== Metabolites matched by spectral library in Pseudomonas chlororaphis and Bacillus subtilis co-culture colonies on LB agar ==

Wild-type Pseudomonas chlororaphis PCL1606 and Bacillus subtilis NCIB3610 were spotted near each other on LB agar and grown for 24 to 96 hours, so their colonies meet and interact. In this pairing the Bacillus extracellular matrix keeps Pseudomonas cells from invading the Bacillus colony. Compounds were named by matching fragmentation spectra to public libraries.

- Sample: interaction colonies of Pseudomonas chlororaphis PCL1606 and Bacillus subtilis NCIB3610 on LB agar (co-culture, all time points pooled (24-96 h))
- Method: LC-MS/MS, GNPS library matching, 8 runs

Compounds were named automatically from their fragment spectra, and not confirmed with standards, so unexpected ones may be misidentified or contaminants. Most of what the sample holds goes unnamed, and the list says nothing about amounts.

molecule,runs identified in
2-n-Hexyl-5-n-propylresorcinol,8/8
C10:0 N-Acyl arginine,8/8
C10:0 N-Acyl tyrosine,8/8
Dihydroaeruginoic acid,4/8
Lumichrome,2/8
Tyr-C8:0,2/8

2-Hexyl-5-propylresorcinol and dihydroaeruginoic acid are products of the Pseudomonas partner. The C10-acyl arginine and C10-acyl tyrosine matches were found in single cultures of both species. The sample holds both organisms, so this list alone cannot tell which one made a given compound.